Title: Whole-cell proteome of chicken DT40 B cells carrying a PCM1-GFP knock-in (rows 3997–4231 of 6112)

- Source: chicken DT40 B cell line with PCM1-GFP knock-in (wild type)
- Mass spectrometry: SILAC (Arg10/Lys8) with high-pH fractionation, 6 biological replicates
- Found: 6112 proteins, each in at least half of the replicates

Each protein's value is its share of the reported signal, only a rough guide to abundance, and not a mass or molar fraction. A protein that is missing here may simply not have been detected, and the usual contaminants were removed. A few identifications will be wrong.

- SZT2, Uncharacterized protein [8.4 ppm]
- PPIP5K2, Isoform of F1NQL7, Uncharacterized protein [8.3 ppm]
- LOC101749352, Maestro heat like repeat family member 1 [8.3 ppm]
- A0A1D5PEP8, Uncharacterized protein [8.3 ppm]
- UBN2, Uncharacterized protein [8.3 ppm]
- CYP4B1, Uncharacterized protein [8.2 ppm]
- F1NIT0, Uncharacterized protein [8.2 ppm]
- KANSL3, KAT8 regulatory NSL complex subunit 3 [8.2 ppm]
- RBSN, Uncharacterized protein [8.2 ppm]
- IRF5, Uncharacterized protein [8.2 ppm]
- DAPP1, Uncharacterized protein [8.2 ppm]
- DCP1A, 5'-(N(7)-methylguanosine 5'-triphospho)-[mRNA] hydrolase [8.2 ppm]
- GPN3, Uncharacterized protein [8.2 ppm]
- PDP1, Uncharacterized protein [8.2 ppm]
- NEDD4, Uncharacterized protein [8.2 ppm]
- ALG2, Uncharacterized protein [8.2 ppm]
- COMMD5, Isoform of Q5ZM89, Uncharacterized protein [8.2 ppm]
- MEAK7, MTOR-associated protein MEAK7 [8.2 ppm]
- ZNHIT3, Isoform of A0A1L1RQY3, Uncharacterized protein [8.2 ppm]
- DDO, Uncharacterized protein [8.2 ppm]
- ENPP4, Isoform of F1N9T9, Uncharacterized protein [8.1 ppm]
- NFAT5, Isoform of A0A1D5NT38, Uncharacterized protein [8.1 ppm]
- FHOD1, Uncharacterized protein [8.1 ppm]
- TBC1D23, TBC1 domain family member 23 [8.1 ppm]
- A0A1D5PD76, Uncharacterized protein [8.1 ppm]
- ZNF318, Uncharacterized protein [8.1 ppm]
- DAP1, Death associated protein 1 [8.1 ppm]
- RIC8B, Uncharacterized protein [8.1 ppm]
- INO80, Uncharacterized protein [8.1 ppm]
- ACBD7, Uncharacterized protein [8.1 ppm]
- TAF5L, Uncharacterized protein [8.1 ppm]
- UXS1, Uncharacterized protein [8.1 ppm]
- SDHAF4, Uncharacterized protein [8.1 ppm]
- STXBP3, Isoform of E1BTS5, Uncharacterized protein [8 ppm]
- SMG5, Isoform of A0A1D5PSK6, Uncharacterized protein [8 ppm]
- APLF, Uncharacterized protein [8 ppm]
- A0A1D5NWF6, Uncharacterized protein [8 ppm]
- FGGY, Isoform of E1C771, Uncharacterized protein [8 ppm]
- UBR2, Isoform of A0A1D5P284, Uncharacterized protein [8 ppm]
- INTS6, Isoform of A0A1D5PZU0, Uncharacterized protein [8 ppm]
- GGPS1, Uncharacterized protein [8 ppm]
- A0A1D5P5L2, Uncharacterized protein [8 ppm]
- CCNH, Uncharacterized protein [8 ppm]
- CMAS, Uncharacterized protein [7.9 ppm]
- ZBTB7A, Zinc finger and BTB domain-containing protein 7A [7.9 ppm]
- SIKE1, Uncharacterized protein [7.9 ppm]
- RAI1, Uncharacterized protein [7.9 ppm]
- NXT2, NTF2-related export protein 2 [7.9 ppm]
- ARHGAP11A, Isoform of R4GIC8, Uncharacterized protein [7.9 ppm]
- NFKB1, Nuclear factor NF-kappa-B p105 subunit [7.9 ppm]
- ECT2, Uncharacterized protein [7.9 ppm]
- MLLT1, Uncharacterized protein [7.9 ppm]
- F1NV65, Uncharacterized protein [7.9 ppm]
- A0A1D5NY53, Isoform of A0A1D5PYW0, Uncharacterized protein [7.9 ppm]
- LAMTOR3, Ragulator complex protein LAMTOR3 [7.9 ppm]
- SRSF5, Uncharacterized protein [7.9 ppm]
- E1C962, Uncharacterized protein [7.8 ppm]
- NAA38, Uncharacterized protein [7.8 ppm]
- R4GKP5, Uncharacterized protein [7.8 ppm]
- TTI2, Uncharacterized protein [7.8 ppm]
- LOC416055, Uncharacterized protein [7.8 ppm]
- STAM, Uncharacterized protein [7.8 ppm]
- ING5, Inhibitor of growth protein [7.8 ppm]
- A0A1D5PXY0, Uncharacterized protein [7.8 ppm]
- MRM1, Isoform of A0A1D5P971, Uncharacterized protein [7.8 ppm]
- PUS10, Uncharacterized protein [7.8 ppm]
- WDTC1, Uncharacterized protein [7.8 ppm]
- RAB5A, Uncharacterized protein [7.8 ppm]
- USP3, Isoform of A0A1D5PKS0, Ubiquitinyl hydrolase 1 [7.7 ppm]
- PRADC1, Uncharacterized protein [7.7 ppm]
- DCAF8, Uncharacterized protein [7.7 ppm]
- SIN3B, SIN3 transcription regulator family member B [7.7 ppm]
- CEBPB, CCAAT/enhancer-binding protein beta [7.7 ppm]
- EXNEF, RRM domain-containing protein [7.7 ppm]
- SREBF2, Uncharacterized protein [7.7 ppm]
- CIB1, Uncharacterized protein [7.7 ppm]
- SUGP2, Uncharacterized protein [7.7 ppm]
- STK11, Serine/threonine-protein kinase STK11 [7.7 ppm]
- VPREB3, Uncharacterized protein [7.7 ppm]
- A0A1D5PNU6, Uncharacterized protein [7.7 ppm]
- PLXNA1, Uncharacterized protein [7.7 ppm]
- BUB1B, Isoform of A0A1D5PR30, Uncharacterized protein [7.7 ppm]
- COA7, Uncharacterized protein [7.6 ppm]
- ZNRF2, Uncharacterized protein [7.6 ppm]
- ILRUN, Protein ILRUN [7.6 ppm]
- TTPAL, Uncharacterized protein [7.6 ppm]
- A0A1D5P0L3, Isoform of A0A1D5NWH5, Uncharacterized protein [7.6 ppm]
- SLC6A9, Isoform of F1P300, Transporter [7.6 ppm]
- CENPO, Centromere protein O [7.6 ppm]
- TWSG1, Twisted gastrulation protein homolog 1 [7.6 ppm]
- A0A1D5PN29, Uncharacterized protein [7.6 ppm]
- ZNF346, Uncharacterized protein [7.6 ppm]
- ALG12, Mannosyltransferase [7.6 ppm]
- SLC19A1, Uncharacterized protein [7.6 ppm]
- A0A1L1RJ22, Uncharacterized protein [7.6 ppm]
- LOC422151, Uncharacterized protein [7.6 ppm]
- BSDC1, BSD domain-containing protein 1 [7.6 ppm]
- ACP6, Uncharacterized protein [7.6 ppm]
- CLIC4, Uncharacterized protein [7.5 ppm]
- VTI1A, Isoform of A0A1D5NYL6, Uncharacterized protein [7.5 ppm]
- BRAP, Uncharacterized protein [7.5 ppm]
- RAB43, Uncharacterized protein [7.5 ppm]
- OSBPL1A, Isoform of E1C988, Oxysterol-binding protein [7.5 ppm]
- TBCK, TBC domain-containing protein kinase-like protein [7.5 ppm]
- FOXK1, Uncharacterized protein [7.5 ppm]
- MICU2, Uncharacterized protein [7.5 ppm]
- EML4, Isoform of A0A1D5PVG7, Uncharacterized protein [7.5 ppm]
- DOCK11, Isoform of F1N9K4, Uncharacterized protein [7.5 ppm]
- ATF7, Cyclic AMP-dependent transcription factor ATF-7 [7.4 ppm]
- SPATS2L, Uncharacterized protein [7.4 ppm]
- A0A1D5P1S7, Uncharacterized protein [7.4 ppm]
- A0A1D5NY95, Sodium/hydrogen exchanger [7.4 ppm]
- C12ORF45, Uncharacterized protein [7.4 ppm]
- R4GL80, Uncharacterized protein [7.4 ppm]
- DERA, Isoform of R4GJD9, Uncharacterized protein [7.4 ppm]
- RPL14, Isoform of A0A1L1RL76, Uncharacterized protein [7.4 ppm]
- GTF3C3, Uncharacterized protein [7.4 ppm]
- A0A1D5PYP8, Uncharacterized protein [7.4 ppm]
- RAD51A, DNA repair protein RAD51 homolog 1 [7.4 ppm]
- POLR2I, Isoform of A0A1L1RQ68, DNA-directed RNA polymerase subunit [7.4 ppm]
- TNFAIP8L1, Tumor necrosis factor alpha-induced protein 8-like protein 1 [7.4 ppm]
- ARFRP1, Uncharacterized protein [7.4 ppm]
- ENOX2, Isoform of F1NWA2, Uncharacterized protein [7.4 ppm]
- AURKAIP1, Uncharacterized protein [7.4 ppm]
- PRUNE, Uncharacterized protein [7.3 ppm]
- PTPMT1, Uncharacterized protein [7.3 ppm]
- LOC100859860, EH domain containing 4 [7.3 ppm]
- VAMP7, Vesicle-associated membrane protein 7 [7.3 ppm]
- ACTR6, Actin-related protein 6 [7.3 ppm]
- TMEM69, Uncharacterized protein [7.3 ppm]
- CEP131, Uncharacterized protein [7.3 ppm]
- ZFYVE21, Isoform of A0A1D5P9F4, Uncharacterized protein [7.3 ppm]
- METTL14, N(6)-adenosine-methyltransferase non-catalytic subunit METTL14 [7.3 ppm]
- TMEM57, Macoilin [7.3 ppm]
- FRYL, Uncharacterized protein [7.2 ppm]
- TRMT61A, Uncharacterized protein [7.2 ppm]
- EIF2AK1, Uncharacterized protein [7.2 ppm]
- CEP192, Uncharacterized protein [7.2 ppm]
- DGKH, Diacylglycerol kinase [7.2 ppm]
- RNF185, E3 ubiquitin-protein ligase RNF185 [7.2 ppm]
- UTP23, Uncharacterized protein [7.2 ppm]
- HK2, Isoform of A0A1D5P2F3, Uncharacterized protein [7.2 ppm]
- A0A1D5P4H4, Uncharacterized protein [7.2 ppm]
- BRCA1, Uncharacterized protein [7.2 ppm]
- A0A1D5PSN6, Uncharacterized protein [7.2 ppm]
- FAM177A1, Uncharacterized protein [7.2 ppm]
- DCTN6, Uncharacterized protein [7.1 ppm]
- DALRD3, Uncharacterized protein [7.1 ppm]
- DST, Isoform of A0A1D5P0Y6, Uncharacterized protein [7.1 ppm]
- MARC2, Mitochondrial amidoxime reducing component 1 [7.1 ppm]
- MCRS1, Isoform of A0A1D5PTD3, Uncharacterized protein [7.1 ppm]
- OSBPL2, Oxysterol-binding protein [7.1 ppm]
- UBTD2, Uncharacterized protein [7.1 ppm]
- CAAP1, Uncharacterized protein [7.1 ppm]
- EXD2, Uncharacterized protein [7.1 ppm]
- NUDT2, Uncharacterized protein [7.1 ppm]
- HID1, Uncharacterized protein [7.1 ppm]
- SCAF11, Isoform of A0A1D5PYN0, Uncharacterized protein [7.1 ppm]
- AMFR, Uncharacterized protein [7 ppm]
- BPGM, Phosphoglycerate mutase [7 ppm]
- ATR, Uncharacterized protein [7 ppm]
- PPHLN1, Uncharacterized protein [7 ppm]
- A0A1D5P8X6, Uncharacterized protein [7 ppm]
- LAMTOR2, Uncharacterized protein [7 ppm]
- SRP14, Uncharacterized protein [7 ppm]
- A0A1D5PFT8, Uncharacterized protein [7 ppm]
- APOC3, Uncharacterized protein [7 ppm]
- RBX1, Isoform of E1BSR9, Uncharacterized protein [7 ppm]
- NUDT5, Uncharacterized protein [7 ppm]
- IFNGR1, Uncharacterized protein [7 ppm]
- A0A1D5PL90, Uncharacterized protein [7 ppm]
- MAEA, E3 ubiquitin-protein transferase MAEA [7 ppm]
- LOC423247, Uncharacterized protein [7 ppm]
- LPCAT1, Uncharacterized protein [6.9 ppm]
- A0A1D5NTX4, Uncharacterized protein [6.9 ppm]
- ZMIZ1, Uncharacterized protein [6.9 ppm]
- C7ORF26, Isoform of A0A1D5PRL7, Uncharacterized protein [6.9 ppm]
- E1BVB3, Uncharacterized protein [6.9 ppm]
- PYCRL, Uncharacterized protein [6.9 ppm]
- MRPL2, Uncharacterized protein [6.9 ppm]
- DIMT1, rRNA adenine N(6)-methyltransferase [6.9 ppm]
- WBSCR17, Polypeptide N-acetylgalactosaminyltransferase [6.9 ppm]
- TAMM41, Isoform of E1BUW5, Phosphatidate cytidylyltransferase, mitochondrial [6.9 ppm]
- IL2RG, Isoform of F1NWP6, Uncharacterized protein [6.9 ppm]
- F1NCG5, Uncharacterized protein [6.9 ppm]
- F1NPS8, Uncharacterized protein [6.9 ppm]
- EPB41L1, Isoform of A0A1D5P7E3, Uncharacterized protein [6.9 ppm]
- A0A1L1RXR2, Uncharacterized protein [6.9 ppm]
- ZMYND11, Isoform of E1BUC1, Uncharacterized protein [6.8 ppm]
- HINT3, Uncharacterized protein [6.8 ppm]
- OTUD4, Uncharacterized protein [6.8 ppm]
- PARG, Uncharacterized protein [6.8 ppm]
- A0A1D5NVG7, Uncharacterized protein [6.8 ppm]
- JMY, Uncharacterized protein [6.8 ppm]
- SMYD4, Protein-lysine N-methyltransferase SMYD4 [6.8 ppm]
- DDX49, Uncharacterized protein [6.8 ppm]
- TMEM41A, Uncharacterized protein [6.8 ppm]
- ACOT4, Uncharacterized protein [6.8 ppm]
- SPDL1, Protein Spindly [6.8 ppm]
- SPATA2L, Uncharacterized protein [6.8 ppm]
- PRPS2, Ribose-phosphate pyrophosphokinase 2 [6.8 ppm]
- TET2, Uncharacterized protein [6.8 ppm]
- MMGT1, Uncharacterized protein [6.8 ppm]
- R4GIU0, Uncharacterized protein [6.8 ppm]
- BLOC1S2, Isoform of E1BXG7, Uncharacterized protein [6.7 ppm]
- ATP2C1, Calcium-transporting ATPase [6.7 ppm]
- A0A1D5NUM7, Uncharacterized protein [6.7 ppm]
- ZRSR2, Zinc finger (CCCH type), RNA-binding motif and serine/arginine rich 2 [6.7 ppm]
- EIF2AK3, Eukaryotic translation initiation factor 2-alpha kinase 3 [6.7 ppm]
- STARD4, Uncharacterized protein [6.7 ppm]
- LOC100859805, Uncharacterized protein [6.7 ppm]
- PLEKHF2, Pleckstrin homology domain-containing family F member 2 [6.7 ppm]
- ARHGAP19, Rho GTPase-activating protein 19 [6.7 ppm]
- ORC4, Isoform of E1C8I5, Origin recognition complex subunit 4 [6.7 ppm]
- A0A1L1RQ21, Uncharacterized protein [6.7 ppm]
- UBP1, Uncharacterized protein [6.7 ppm]
- PLEKHA1, Uncharacterized protein [6.7 ppm]
- TRAPPC10, Uncharacterized protein [6.7 ppm]
- TANK, Uncharacterized protein [6.6 ppm]
- WDR24, GATOR2 complex protein WDR24 [6.6 ppm]
- A0A1L1RYF5, Uncharacterized protein [6.6 ppm]
- HACD3, Very-long-chain (3R)-3-hydroxyacyl-CoA dehydratase [6.6 ppm]
- F1NVE2, Uncharacterized protein [6.6 ppm]
- SCAMP4, Secretory carrier-associated membrane protein [6.6 ppm]
- PIK3CD, Uncharacterized protein [6.6 ppm]
- DNAAF2, Uncharacterized protein [6.6 ppm]
- JUND, Transcription factor JunD [6.6 ppm]
- SDF2, Uncharacterized protein [6.6 ppm]
- TPMT, Uncharacterized protein [6.6 ppm]
- BRD1, Isoform of A0A1D5PJ06, Uncharacterized protein [6.5 ppm]
- A0A1D5PMH2, Uncharacterized protein [6.5 ppm]
- USP34, Isoform of A0A1D5PF19, Uncharacterized protein [6.5 ppm]
- KDSR, Uncharacterized protein [6.5 ppm]
- CAST, Uncharacterized protein [6.5 ppm]
- BARD1, Uncharacterized protein [6.5 ppm]